**SAFB2 (Scaffold attachment factor B2), Homo sapiens [Q14151] (entries 1 to 262 of 787)**

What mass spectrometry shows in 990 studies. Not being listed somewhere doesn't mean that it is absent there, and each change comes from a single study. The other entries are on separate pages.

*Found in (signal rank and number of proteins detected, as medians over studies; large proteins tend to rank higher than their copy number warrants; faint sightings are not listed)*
• intermediate monocytes; no. 120 of 4100 (1 study)
• KYSE-270 cells; no. 200 of 8300 (1 study)
• TT cells; no. 200 of 8100 (1 study)
• LM2 cells; no. 230 of 7400 (1 study)
• 451Lu cells; no. 170 of 4000 (1 study)
• SU.86.86 cells; no. 260 of 7900 (1 study)
• COR-L24 cells; no. 290 of 8500 (1 study)
• OV231 cells; no. 340 of 7200 (1 study)
• NCM460 cells; no. 150 of 1300 (1 study)
• KBM-7 cells; no. 410 of 7500 (1 study)
• KM12L4a cells; no. 390 of 5600 (1 study)
• Burkitt lymphoma tumor; no. 360 of 4900 (1 study)
• SW480 and SW620 cells; no. 340 of 3700 (1 study)
• 1BR3-hTERT cells; no. 520 of 7400 (1 study)
• iPSC-derived neural stem cells (Homo sapiens with Zika virus); no. 240 of 1500 (1 study)
• Huh7 cells; no. 540 of 7400 (9 studies, middle half 390 to 1200)
• UT-7 cells; no. 480 of 5900 (1 study)
• PEO1 cells; no. 500 of 6300 (1 study)
• BT40 cells; no. 440 of 4600 (1 study)
• NCI-H660 cells; no. 640 of 9500 (1 study)
• fibroblasts (Homo sapiens with Human betaherpesvirus 5); no. 560 of 6900 (1 study)
• iPSC-derived neural stem cells (Homo sapiens with Dengue virus); no. 260 of 1500 (1 study)
• CD34+ hematopoietic stem/progenitor cells; no. 580 of 7000 (1 study)
• K029A cells; no. 560 of 6600 (1 study)
• T-ALL cells; no. 600 of 7500 (1 study)
• OCI-AML5 cells; no. 550 of 5900 (1 study)
• UM-UC-3 cells; no. 520 of 5200 (1 study)
• NT2 cells; no. 570 of 6100 (2 studies, 500 to 650)
• mammary xenograft tumor (Homo sapiens with Mus musculus); no. 680 of 8100 (1 study)
• Flp-In T-REx 293 cells; no. 690 of 8300 (1 study)
• 293T cells; no. 560 of 5400 (2 studies, 370 to 750)
• RS4;11 cells; no. 600 of 5800 (1 study)
• HEL92.1.7 cells; no. 600 of 5800 (1 study)
• KG-1a cells; no. 610 of 6000 (1 study)
• SKM-1 cells; no. 610 of 6000 (1 study)
• VCaP cells; no. 670 of 7100 (1 study)
• renal proximal tubular epithelial cells (Homo sapiens with BK polyomavirus); no. 690 of 7500 (1 study)
• renal proximal tubular epithelial cells; no. 690 of 7500 (1 study)
• acute myeloid leukemia cells; no. 520 of 4300 (1 study)
• HFFF-TERT fibroblasts (Homo sapiens with Human betaherpesvirus 5); no. 670 of 7000 (2 studies, 590 to 750)
• iPSC-derived neural cells; no. 730 of 8300 (1 study)
• fibroblasts (Homo sapiens with Murine respirovirus); no. 690 of 7300 (1 study)
• Flp-In 293 cells; no. 710 of 7700 (1 study)
• THP-1 macrophages (Homo sapiens with Vaccinia virus); no. 700 of 7200 (1 study)
• iPSC-derived neural stem cells; no. 320 of 1500 (1 study)
• EBC-1 cells; no. 700 of 7100 (1 study)
• OVCAR-3 cells; no. 790 of 8700 (2 studies, 560 to 1000)
• 1321N1 cells; no. 900 of 11000 (1 study)
• CD4+ T cells; no. 620 of 5200 (4 studies, 560 to 1500)
• Hs 578T cells; no. 660 of 5600 (2 studies, 580 to 740)
• SIG-M5 cells; no. 670 of 5800 (1 study)
• 293T cells (Homo sapiens with Severe acute respiratory syndrome coronavirus 2); no. 760 of 7600 (1 study)
• Mast97 cells; no. 820 of 8700 (1 study)
• iPSC-derived astrocytes (Homo sapiens with JC polyomavirus); no. 770 of 7600 (1 study)
• MAST109 cells; no. 840 of 8700 (1 study)
• HEL cells; no. 660 of 5500 (1 study)
• SD-1 cells; no. 680 of 5700 (1 study)
• VL-17A cells; no. 700 of 6100 (1 study)
• naive pluripotent stem cells; no. 590 of 4300 (1 study)
• EGI-1 cells; no. 700 of 5800 (1 study)
• naive T cells; no. 680 of 5400 (1 study)
• pancreatic neuroendocrine neoplasm; no. 780 of 7000 (1 study)
• A2780 cells; no. 800 of 7300 (3 studies, 690 to 880)
• HCCLM3 cells; no. 720 of 5800 (1 study)
• RD cells; no. 830 of 7700 (2 studies, 600 to 1100)
• KG-1 cells; no. 740 of 6000 (1 study)
• PL-21 cells; no. 730 of 5700 (1 study)
• Mono-Mac-6 cells; no. 740 of 6000 (1 study)
• RMG-1 cells; no. 480 of 2500 (1 study)
• 143B cells; no. 660 of 4500 (1 study)
• EOL-1 cells; no. 760 of 5900 (1 study)
• MOLM-13 cells; no. 770 of 5800 (3 studies, 700 to 1400)
• tumor pericytes; no. 760 of 5600 (1 study)
• pancreatic cancer cells; no. 810 of 6300 (3 studies, 370 to 2100)
• BT-20 cells; no. 920 of 8100 (1 study)
• CuFi-5 cells; no. 620 of 3700 (1 study)
• Huh7 xenograft tumor (Homo sapiens with Mus musculus); no. 680 of 4400 (1 study)
• BT-549 cells; no. 790 of 5900 (4 studies, 430 to 1200)
• MV4-11 cells; no. 830 of 6300 (6 studies, 530 to 2200)
• PLB-985 cells; no. 800 of 5900 (1 study)
• ME-1 cells; no. 800 of 5800 (1 study)
• urothelial cells; no. 910 of 7500 (1 study)
• ML-2 cells; no. 810 of 5800 (1 study)
• Ewing sarcoma xenograft tumors (Homo sapiens with Mus musculus); no. 800 of 5600 (1 study)
• MOLT-4 cells; no. 800 of 5600 (2 studies, 260 to 1300)
• urothelial cells (Homo sapiens with BK polyomavirus); no. 930 of 7500 (1 study)
• EA.hy926 cells; no. 950 of 7900 (2 studies, 760 to 1100)
• MM6 cells; no. 830 of 5900 (1 study)
• K562 cells; no. 840 of 6100 (21 studies, middle half 470 to 1500)
• embryoid bodies; no. 920 of 7200 (1 study)
• LS180 cells; no. 1100 of 11000 (1 study)
• SK-MEL-28 cells; no. 900 of 7000 (2 studies, 510 to 1300)
• memory T cells; no. 810 of 5500 (1 study)
• NB1 cells; no. 990 of 8300 (2 studies, 900 to 1100)
• mesenchymal stem cells; no. 910 of 6900 (2 studies, 600 to 1200)
• pericytes (Homo sapiens with Severe acute respiratory syndrome coronavirus 2); no. 880 of 6500 (1 study)
• HT-29 cells; no. 910 of 6800 (5 studies, 720 to 3200)
• MFM223 and MDA-MB-231 cells; no. 920 of 6900 (1 study)
• fibroblasts (Homo sapiens with human cytomegalovirus); no. 900 of 6600 (1 study)
• A549-ACE2 cells (Homo sapiens with Severe acute respiratory syndrome-related coronavirus); no. 840 of 5700 (1 study)
• Panc-1 cells; no. 900 of 6600 (5 studies, 740 to 1700)
• Huh7 cells (Homo sapiens with SARS coronavirus); no. 910 of 6500 (1 study)
• NT2-D1 cells; no. 790 of 4800 (1 study)
• THP-1 macrophages; no. 800 of 4900 (9 studies, middle half 650 to 1900)
• T2 cells; no. 780 of 4700 (1 study)
• HaCaT cells (Homo sapiens with Human alphaherpesvirus 1); no. 880 of 5800 (1 study)
• KCNR cells; no. 1100 of 8700 (1 study)
• neural progenitor cells; no. 940 of 6500 (4 studies, 340 to 1600)
• OMM2.3 cells; no. 680 of 3300 (1 study)
• ovarian clear cell carcinoma cells; no. 920 of 6100 (1 study)
• proximal tubular epithelial cells; no. 940 of 6400 (1 study)
• OV81.2 cells; no. 1000 of 7200 (1 study)
• A549-ACE2 cells (Homo sapiens with Severe acute respiratory syndrome coronavirus 2); no. 900 of 5700 (3 studies, 800 to 2300)
• MD55A3 cells; no. 1100 of 7700 (1 study)
• Ramos cells; no. 890 of 5500 (4 studies, 540 to 2400)
• JHOC-5 cells; no. 990 of 6900 (2 studies, 810 to 1200)
• TIG-3 cells; no. 980 of 6700 (1 study)
• Caki-1 cells; no. 700 of 3400 (1 study)
• Hep3B2.1-7 cells; no. 980 of 6600 (1 study)
• SiHa cells (Homo sapiens with Human papillomavirus type 16); no. 760 of 3900 (1 study)
• Ishikawa cells; no. 880 of 5400 (2 studies, 330 to 1400)
• iPSC-derived neuronal cells; no. 1100 of 7600 (1 study)
• low-grade serous ovarian carcinoma cell lines; no. 900 of 5500 (1 study)
• MCF10A cells; no. 920 of 5600 (9 studies, middle half 810 to 1300)
• SH-SY5Y cells; no. 1100 of 7500 (12 studies, middle half 740 to 1600)
• A549-ACE2 cells; no. 930 of 5700 (3 studies, 920 to 2400)
• cancer cell lines; no. 1000 of 6900 (2 studies, 630 to 1400)
• hCMEC/D3 cells; no. 920 of 5500 (2 studies, 530 to 1300)
• U937 cells; no. 910 of 5400 (6 studies, 640 to 2600)
• RPTEC/TERT1 cells; no. 800 of 4000 (1 study)
• HEK293 Flp-In cells; no. 1200 of 8400 (1 study)
• KM12 cells; no. 940 of 5500 (2 studies, 300 to 1600)
• A549 cells (Homo sapiens with Influenza A virus); no. 1100 of 7100 (4 studies, 950 to 1800)
• HFFF-TERT fibroblasts (Homo sapiens with Vaccinia virus); no. 1100 of 6900 (2 studies, 780 to 1300)
• NALM-6 cells; no. 1100 of 8100 (1 study)
• HFFF-TERT fibroblasts; no. 1100 of 6900 (2 studies, 820 to 1300)
• A375 cells; no. 990 of 6000 (13 studies, middle half 740 to 1300)
• H441 cells; no. 1100 of 7600 (3 studies, 430 to 1300)
• MCF7 and T47D cells; no. 1100 of 7400 (1 study)
• MEG-01 cells; no. 1100 of 7300 (2 studies, 960 to 1300)
• SET-2 cells; no. 1000 of 5900 (1 study)
• LS174T cells; no. 900 of 4700 (2 studies, 810 to 980)
• blood neutrophils; no. 880 of 4500 (3 studies, 350 to 2300)
• SNU-C5 cells (Homo sapiens with Escherichia coli); no. 1300 of 9100 (1 study)
• SF188 cells; no. 690 of 2800 (1 study)
• embryonic stem cells; no. 1100 of 7100 (6 studies, 240 to 3200)
• HaCaT cells; no. 920 of 4900 (6 studies, 660 to 2400)
• MRC-5 cells (Homo sapiens with Simian adenovirus Y25 with Severe acute respiratory syndrome coronavirus 2); no. 1000 of 5900 (1 study)
• spleen; no. 760 of 3200 (1 study)
• cholangiocytes; no. 1200 of 7500 (1 study)
• SW48 cells; no. 780 of 3400 (1 study)
• SNU-C5 cells; no. 1200 of 8000 (1 study)
• HEK293T cells; no. 1000 of 5500 (39 studies, middle half 450 to 1600)
• HUVEC-CS cells; no. 1000 of 5900 (1 study)
• D283 Med cells; no. 1300 of 9600 (1 study)
• Huh7 cells (Homo sapiens with Severe acute respiratory syndrome coronavirus 2); no. 1000 of 5900 (2 studies, 540 to 1500)
• cultured breast cell line; no. 1100 of 6900 (1 study)
• pericytes (Homo sapiens with Human immunodeficiency virus 1 with Severe acute respiratory syndrome coronavirus 2); no. 1100 of 6500 (1 study)
• hESC-derived organoids; no. 1200 of 7200 (1 study)
• U1 cells (Homo sapiens with Human immunodeficiency virus 1); no. 1100 of 6400 (1 study)
• OCI-AML2 cells; no. 1000 of 5200 (2 studies, 600 to 1400)
• Caki-2 cells; no. 800 of 3300 (1 study)
• LNCaP AI cells; no. 1200 of 6700 (1 study)
• ES-2 cells; no. 970 of 4800 (1 study)
• medulloblastoma tumor; no. 1300 of 8300 (1 study)
• A549 cells (Homo sapiens with Influenza B virus); no. 1000 of 5300 (1 study)
• induced pluripotent stem cells; no. 1200 of 7300 (18 studies, middle half 860 to 2100)
• A549 cells (Homo sapiens with Severe acute respiratory syndrome coronavirus 2); no. 950 of 4500 (3 studies, 880 to 1700)
• MDA-MB-231 cells; no. 940 of 4300 (34 studies, middle half 700 to 1500)
• QBI-293 cells; no. 1200 of 7000 (1 study)
• LM3 cells; no. 1000 of 5300 (1 study)
• CHME3 cells; no. 880 of 3800 (1 study)
• JJN-3 cells; no. 1300 of 8400 (1 study)
• liver sinusoidal endothelial cells; no. 1200 of 6800 (1 study)
• HFFF2 cells (Homo sapiens with Human betaherpesvirus 5); no. 1200 of 6800 (1 study)
• A1847 cells; no. 960 of 4400 (1 study)
• HAP1 cells; no. 1200 of 7100 (11 studies, middle half 1100 to 2000)
• OCI-AML3 cells; no. 950 of 4300 (3 studies, 660 to 2200)
• ECRF24 cells; no. 830 of 3300 (1 study)
• MDA-MB-435 cells; no. 650 of 2000 (1 study)
• HFF-1 cells; no. 1100 of 5400 (3 studies, 1000 to 3000)
• induced neurons; no. 1200 of 6700 (4 studies, 630 to 1400)
• ACHN cells; no. 860 of 3400 (1 study)
• mesangial cells; no. 1200 of 6800 (1 study)
• MIA PaCa-2 cells; no. 1100 of 5200 (9 studies, middle half 670 to 1400)
• HUVEC; no. 1300 of 7500 (4 studies, 750 to 2300)
• Huh7 cells (Homo sapiens with MERS coronavirus); no. 1200 of 6900 (1 study)
• Huh1 cells; no. 1100 of 5900 (2 studies, 1000 to 1300)
• mobilized peripheral blood CD34+ cells; no. 1400 of 8300 (1 study)
• N/TERT-1 keratinocytes; no. 1200 of 6900 (1 study)
• OVSAHO cells; no. 1100 of 5000 (1 study)
• HMy2.C1R cells; no. 1300 of 7700 (1 study)
• SEM cells; no. 1400 of 8100 (1 study)
• leukemic stem/progenitor cells; no. 1400 of 7800 (1 study)
• C1R cells; no. 720 of 2200 (1 study)
• hTERT RPE-1 cells; no. 1300 of 7100 (3 studies, 600 to 1800)
• SK-N-BE(2) cells (Homo sapiens with Human alphaherpesvirus 3); no. 1200 of 5600 (1 study)
• A549 cells (Homo sapiens with Simian adenovirus Y25 with Severe acute respiratory syndrome coronavirus 2); no. 1200 of 6400 (1 study)
• H1299 cells; no. 1200 of 5900 (2 studies, 430 to 2000)
• NCI-H929 cells; no. 1400 of 8500 (1 study)
• cervical squamous cell carcinoma cells; no. 1200 of 6300 (1 study)
• fibroblasts; no. 1300 of 6800 (5 studies, 340 to 2900)
• HepG2 cells; no. 1300 of 6400 (18 studies, middle half 740 to 1900)
• A375R cells; no. 1200 of 5600 (1 study)
• chronic lymphocytic leukemia cells; no. 980 of 3800 (3 studies, 700 to 2100)
• giant cell tumor of bone cells; no. 1300 of 7000 (1 study)
• SCC13 cells; no. 1100 of 4400 (1 study)
• pericytes; no. 1300 of 6500 (1 study)
• GP2d cells; no. 1300 of 6200 (1 study)
• BeWo b30 cells; no. 1000 of 4000 (1 study)
• HEK293 cells; no. 1300 of 6000 (44 studies, middle half 620 to 1900)
• osteosarcoma cells; no. 1400 of 7100 (1 study)
• OECM-1 cells; no. 1300 of 6700 (1 study)
• Kasumi-1 cells; no. 1100 of 4500 (3 studies, 680 to 1300)
• medulloblastoma; no. 1400 of 7700 (2 studies, 1200 to 1600)
• DU145 cells; no. 1300 of 6200 (2 studies, 1100 to 1500)
• BT-474 cells; no. 1300 of 5800 (4 studies, 700 to 3600)
• tumor; no. 1300 of 6200 (1 study)
• thyroid; no. 730 of 1900 (1 study)
• MM.1S cells; no. 1300 of 5600 (8 studies, middle half 980 to 1600)
• SNU-423 cells; no. 1400 of 6600 (1 study)
• BEAS-2B cells; no. 1200 of 5100 (2 studies, 730 to 1700)
• gastric cancer cell lines; no. 1500 of 7500 (1 study)
• MEL202 R625G-DEG cells; no. 1500 of 7900 (1 study)
• HSC-6 cells; no. 980 of 3200 (1 study)
• A431 cells; no. 1500 of 8000 (2 studies, 1000 to 2000)
• TEX cells; no. 1400 of 6800 (1 study)
• ChiPS4 cells; no. 1100 of 3900 (1 study)
• cerebral organoids; no. 1300 of 5400 (9 studies, middle half 1100 to 2200)
• SW620 cells; no. 1400 of 6500 (5 studies, 630 to 2400)
• stem cell-derived cerebral organoids; no. 1300 of 5600 (1 study)
• peripheral blood AML blasts; no. 1300 of 5500 (1 study)
• U-87 MG cells; no. 1600 of 7900 (2 studies, 540 to 2600)
• lung adenocarcinoma cells; no. 1500 of 7100 (2 studies, 680 to 2300)
• NCI-H1568 cells; no. 1500 of 7200 (1 study)
• pancreatic tumor epithelium; no. 1000 of 3200 (1 study)
• iPSC-derived astrocytes; no. 1500 of 6800 (4 studies, 360 to 1900)
• CaOV3 cells; no. 1300 of 5000 (1 study)
• Merkel cell carcinoma xenograft tumor (Homo sapiens with Mus musculus); no. 1900 of 11000 (1 study)
• neuroblastoma cells; no. 940 of 2700 (2 studies, 880 to 1000)
• HD-MB03 cells; no. 1200 of 4300 (2 studies, 270 to 2100)
• kidney organoids; no. 1100 of 3800 (2 studies, 190 to 2100)
• glioma stem cells; no. 1500 of 7000 (3 studies, 1500 to 2100)
• NIH:OVCAR-3 cells; no. 1300 of 4900 (1 study)
• SK-MEL-147 cells; no. 1600 of 8000 (1 study)
• RC-K8 cells; no. 1600 of 7800 (1 study)
• craniopharyngioma; no. 1100 of 3600 (1 study)
• SW1990 cells; no. 1500 of 7000 (1 study)
• A549 cells (Homo sapiens with Human adenovirus C serotype 5); no. 1400 of 5600 (1 study)
• iPSC-derived retinal pigment epithelium; no. 1600 of 7600 (1 study)
• HMC3 cells; no. 1700 of 8100 (2 studies, 650 to 2700)
• RKO cells; no. 1500 of 6500 (6 studies, 690 to 3500)
• HEK293T cells (Homo sapiens with Human immunodeficiency virus 1); no. 530 of 800 (1 study)
• U251 cells; no. 1400 of 5400 (3 studies, 680 to 2600)
• A-498 cells; no. 1400 of 5300 (2 studies, 920 to 1800)
• MCF-7 cells; no. 1400 of 5400 (25 studies, middle half 710 to 2100)
• THP-1 cells; no. 1300 of 5100 (15 studies, middle half 990 to 1800)
• iPSC-derived cardioids; no. 1300 of 4600 (1 study)
• HSMM-C3 cells; no. 1200 of 4100 (1 study)
• pancreatic cancer cell lines; no. 1100 of 3500 (1 study)
• A549 cells; no. 1500 of 6300 (25 studies, middle half 1100 to 2200)
• colorectal cancer organoids; no. 1500 of 6300 (2 studies, 1200 to 1800)